Title: Macaca fascicularis EGM_17526 14-3-3 domain-containing protein

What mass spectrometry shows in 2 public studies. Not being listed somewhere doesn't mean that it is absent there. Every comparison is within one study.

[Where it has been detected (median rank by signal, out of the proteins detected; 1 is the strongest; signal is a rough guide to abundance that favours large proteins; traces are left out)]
cerebral cortex [rank 24 of 5300 (1 study)]
spinal cord [rank 61 of 5200 (1 study)]
liver [rank 590 of 4300 (1 study)]